Title: Sus scrofa MT-ND2 (NADH-ubiquinone oxidoreductase chain 2) [O79875]

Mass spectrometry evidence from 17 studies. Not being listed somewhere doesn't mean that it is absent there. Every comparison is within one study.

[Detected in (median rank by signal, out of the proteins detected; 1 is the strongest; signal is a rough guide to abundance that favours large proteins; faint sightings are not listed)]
heart left ventricle; rank 620 of 2400 (2 studies, 450 to 790)
heart; rank 540 of 1700 (3 studies, 500 to 600)
sperm; rank 600 of 1700 (1 study)
longissimus dorsi muscle; rank 1200 of 5100 (1 study)
skeletal muscle (thigh); rank 750 of 1700 (1 study)
jejunum; rank 1100 of 3500 (1 study)
skeletal muscle; rank 880 of 2200 (2 studies, 570 to 1200)
skeletal muscle (upper arm); rank 860 of 1600 (1 study)
anterior pituitary cells; rank 1700 of 6400 (1 study)
proximal colon; rank 1500 of 3500 (1 study)
lung; rank 2300 of 6100 (1 study)
liver; rank 2300 of 5600 (1 study)
stomach fundus; rank 1500 of 2400 (1 study)
duodenum; rank 1900 of 3500 (1 study)
cecum; rank 2000 of 3500 (1 study)
WSL cells; rank 2100 of 3600 (1 study)
right atrium; rank 2600 of 5200 (1 study)
left atrium; rank 3000 of 5200 (1 study)
right ventricle; rank 2900 of 5000 (1 study)
caudate nucleus; rank 3000 of 5100 (1 study)
pancreas; rank 3900 of 6000 (1 study)
pancreatic ductal organoids; rank 5500 of 8300 (1 study)

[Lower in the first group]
6 months vs 0 months old, small-body Lijiang pigs, in longissimus dorsi muscle of small-body Lijiang pigs: 1.9× (n=3)
DMD exon 52 deletion vs wild type, younger than 1 week, in skeletal muscle of domestic pigs: 2.2× (n=4)